## Isocitrase (aceA), Yersinia pestis

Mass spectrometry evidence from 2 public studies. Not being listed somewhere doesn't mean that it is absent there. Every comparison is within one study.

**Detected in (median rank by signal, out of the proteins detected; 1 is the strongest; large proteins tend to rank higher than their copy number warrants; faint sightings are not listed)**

• flea proventriculus (Yersinia pestis with Xenopsylla cheopis)  #53 of 1300 (1 study)
• cultured cells  #560 of 1600 (1 study)

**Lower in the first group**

• Yersinia pestis KIM10+ grown in LB broth at 21 °C to mid-exponential phase; hdfR deletion vs wild type, grown at 21 °C: 2.1x (n=5)
• Yersinia pestis KIM10+ grown in LB broth at 37 °C to mid-exponential phase; hdfR deletion vs wild type, grown at 37 °C: 2.3x (n=5)